At3g62560 (Ras-related small GTP-binding family protein), Arabidopsis thaliana

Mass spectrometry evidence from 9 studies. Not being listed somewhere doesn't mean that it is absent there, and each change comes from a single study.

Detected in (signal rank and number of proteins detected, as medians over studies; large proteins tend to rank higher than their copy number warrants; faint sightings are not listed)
* seedling (Arabidopsis thaliana with Actinacidiphila bryophytorum): rank 840 of 2400 (1 study)
* seedling (Arabidopsis thaliana with Actinacidiphila cocklensis): rank 850 of 2400 (1 study)
* seed: rank 2300 of 7800 (1 study)
* whole plant: rank 3000 of 10000 (1 study)
* cultured cells: rank 2800 of 5100 (2 studies, 2400 to 3300)
* root: rank 4300 of 7300 (2 studies, 4200 to 4400)

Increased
* G. diazotrophicus PAL5 volatiles (21 days) vs no volatiles — roots of Arabidopsis thaliana seedlings — 1.8× (n=3)
* carbon starvation vs control with carbon, in atg5 knockout — Arabidopsis thaliana plants — 1.6× (n=4)

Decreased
* nitrogen starvation vs control with nitrogen, in atg5 knockout — Arabidopsis thaliana plants — 2× (n=4)